# Daphnia magna APZ42_023702 (Gal_mutarotas_2 domain-containing protein)

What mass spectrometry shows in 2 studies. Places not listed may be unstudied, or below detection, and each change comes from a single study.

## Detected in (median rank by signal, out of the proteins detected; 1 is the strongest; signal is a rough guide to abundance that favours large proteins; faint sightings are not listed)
* whole organism; #260 of 2300 (1 study)
* gut; #660 of 5000 (1 study)
* whole body; #650 of 4400 (1 study)